LPC 17:1

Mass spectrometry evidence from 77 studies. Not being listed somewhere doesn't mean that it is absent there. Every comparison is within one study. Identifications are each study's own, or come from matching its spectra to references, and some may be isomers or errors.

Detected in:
* blood plasma (Homo sapiens) [13 studies]
* blood serum (Homo sapiens) [8 studies]
* blood plasma (Mus musculus) [8 studies]
* blood plasma (Rattus norvegicus) [3 studies]
* left ventricle (Homo sapiens) [2 studies]
* kidney (Mus musculus) [2 studies]
* sciatic nerve (Mus musculus) [2 studies]
* liver (Mus musculus) [2 studies]
* skeletal muscle (Mus musculus) [2 studies]
* cerebral cortex (Mus musculus) [2 studies]
* blood serum (Mus musculus) [2 studies]
* bulb (Allium sativum) [1 study]
* follicular fluid (Bos taurus) [1 study]
* duodenum (Canis lupus familiaris) [1 study]
* ileum (Canis lupus familiaris) [1 study]
* blood plasma (Canis lupus familiaris) [1 study]
* mother bulb (Corydalis yanhusuo) [1 study]
* son bulb (Corydalis yanhusuo) [1 study]
* skeletal muscle (Danio rerio) [1 study]
* head (Drosophila melanogaster) [1 study]
* fruit (Eriobotrya japonica) [1 study]
* fruit (Fragaria x ananassa) [1 study]
* HEK293 cells (Homo sapiens) [1 study]
* dried blood spots (Homo sapiens) [1 study]
* Huh7 cells (Homo sapiens) [1 study]
* skeletal muscle (Homo sapiens) [1 study]
* muscle (Homo sapiens) [1 study]
* subcutaneous adipose tissue (Homo sapiens) [1 study]
* visceral adipose tissue (Homo sapiens) [1 study]
* jejunum lumen (Homo sapiens) [1 study]
* umbilical cord blood plasma (Homo sapiens) [1 study]
* cord blood plasma (Homo sapiens) [1 study]
* bone (Homo sapiens) [1 study]
* superior frontal grey matter (Homo sapiens) [1 study]
* superior frontal white matter (Homo sapiens) [1 study]
* superior parietal grey matter (Homo sapiens) [1 study]
* superior parietal white matter (Homo sapiens) [1 study]
* aortic valve (Homo sapiens) [1 study]
* blood (Homo sapiens) [1 study]
* Hep3B cells (Homo sapiens) [1 study]
* HT-1080 cells (Homo sapiens) [1 study]
* adrenal gland (Mus musculus) [1 study]
* brown adipose tissue (Mus musculus) [1 study]
* gastric antrum (Mus musculus) [1 study]
* gastric corpus (Mus musculus) [1 study]
* retina (Mus musculus) [1 study]
* dorsal root ganglion (Mus musculus) [1 study]
* heart (Mus musculus) [1 study]
* epididymal adipose tissue (Mus musculus) [1 study]
* basal ganglia (Mus musculus) [1 study]
* cerebellum (Mus musculus) [1 study]
* hippocampus (Mus musculus) [1 study]
* hypothalamus (Mus musculus) [1 study]
* medulla (Mus musculus) [1 study]
* midbrain (Mus musculus) [1 study]
* olfactory bulb (Mus musculus) [1 study]
* pons (Mus musculus) [1 study]
* thalamus (Mus musculus) [1 study]
* lung airways (Mus musculus) [1 study]
* blood serum (Mus musculus with Toxoplasma gondii) [1 study]
* lung (Mus musculus) [1 study]
* heart ventricle (Mus musculus) [1 study]
* mPDAC1 cells (Mus musculus) [1 study]
* pancreatic cancer cells (Mus musculus) [1 study]
* bone marrow-derived macrophages (Mus musculus) [1 study]
* leaf (Ocimum basilicum) [1 study]
* supraspinatus muscle (Rattus norvegicus) [1 study]
* distal colon (Rattus norvegicus) [1 study]
* colon (Rattus norvegicus) [1 study]
* intestinal neoplasm (Rattus norvegicus) [1 study]
* liver (Rattus norvegicus) [1 study]
* blood serum (Rattus norvegicus) [1 study]
* fruit (Solanum lycopersicum) [1 study]
* optic chiasm (Xenopus laevis) [1 study]
* optic tectum (Xenopus laevis) [1 study]

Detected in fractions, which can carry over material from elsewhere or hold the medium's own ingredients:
* skeletal muscle, mitochondria (Homo sapiens) [1 study]
* gastric corpus, isolated glands (Mus musculus) [1 study]
* skeletal muscle, mitochondria (Mus musculus) [1 study]
* blood plasma, lipoprotein fractions (Mus musculus) [1 study]
* kidney cortex, mitochondria (Rattus norvegicus) [1 study]

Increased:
* fibrotic vs mildly diseased section — tricuspid aortic valve tissue from female patients with fibro-calcific aortic valve disease — 6× (n=6)
* calcific vs mildly diseased section — tricuspid aortic valve tissue from female patients with fibro-calcific aortic valve disease — 7.6× (n=6)
* calcific vs mildly diseased section — tricuspid aortic valve tissue from male patients with fibro-calcific aortic valve disease — 2.8× (n=8)
* calcific vs mildly diseased section — bicuspid aortic valve tissue from female patients with fibro-calcific aortic valve disease — 5× (n=4)
* calcific vs mildly diseased section — bicuspid aortic valve tissue from male patients with fibro-calcific aortic valve disease — 6× (n=4)
* diet reversal to 10% fat vs continued high-fat diet, both with streptozotocin, at 24 weeks — blood plasma of male C57BL/6 mice — 2.1× (n=9)
* 8 weeks of endurance treadmill training vs 8 weeks sedentary control — blood plasma of adult male F344 rats — 1.9× (n=5)
* lauric acid-rich diet vs normal chow, both with vehicle — plasma of female mice with experimental autoimmune encephalomyelitis — 1.7× (n=9)
* deoxycholic acid in drinking water vs plain water, both on chow diet — serum of adult male C57BL/6 mice — 1.8× (n=11)
* hippuric acid pre-treatment vs none, both stimulated with LPS plus IFNγ — bone marrow-derived macrophages from mice — 2.2× (n=4)
* infarct region 3 h after ischemia/reperfusion vs sham control — left ventricle heart tissue of mice — 2.4× (n=6)
* infarct region 24 h after ischemia/reperfusion vs sham control — left ventricle heart tissue of mice — 1.8× (n=6)
* aged (112 weeks) vs young (8 weeks) — liver of male C57BL/6J mice — 1.6× (n=5)
* maturity period vs expansion period — mother bulbs of field-grown Corydalis yanhusuo — 3.3× (n=3)
* maturity period vs expansion period — son bulbs of field-grown Corydalis yanhusuo — 3.5× (n=3)

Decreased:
* db/db diabetic vs db/m control — blood plasma of mice — 1.9× (n=5)
* high-fat diet vs control diet, at 16 weeks — blood plasma of male C57BL/6 mice — 2.1× (n=10)
* delivery vs first trimester — maternal blood plasma from pregnant women — 2× (n=56)
* delivery vs first trimester — plasma of pregnant women — 1.7× (n=44)
* SCD inhibitor CAY10566 vs vehicle, both on low oleic acid diet — blood plasma of B16F10 melanoma-bearing C57BL/6 mice — 3.7× (n=6)
* high-fat diet vs low-fat control diet, before meal — blood plasma of rats fed a high-fat diet vs blood plasma of rats fed a low-fat control diet — 2.2× (n=10)
* streptozotocin-induced diabetes (16 weeks) vs non-diabetic vehicle — blood plasma of adult male FVB/NJ mice — 1.6× (n=6)
* LPS plus IFNγ vs untreated — bone marrow-derived macrophages from mice — 8.2× (n=4)
* 8 days vs 0 days of storage, water control — fruit of apricot cultivar Chuanzhihong stored at 25 °C — 3.6× (n=3)
* dilated cardiomyopathy vs non-transgenic, both on standard chow — ventricles of 26-week-old male mice — 1.9× (n=7)
* oleic acid (24 h) vs basal medium, in wild-type PNPLA3 cells — human Hep3B cells expressing wild-type PNPLA3 — 1.7× (n=12)
* oleic acid (24 h) vs basal medium, in PNPLA3(I148M) cells — human Hep3B cells expressing PNPLA3(I148M) — 2.1× (n=12)
* db/db diabetic vs db/m control — sciatic nerve of mice — 1.7× (n=10)
* obese vs lean, subcutaneous depot — subcutaneous white adipose tissue pools from humans — 3.3× (n=3)

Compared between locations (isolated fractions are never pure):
* gastric corpus vs gastric antrum — Mus musculus — 5.7× higher (n=6)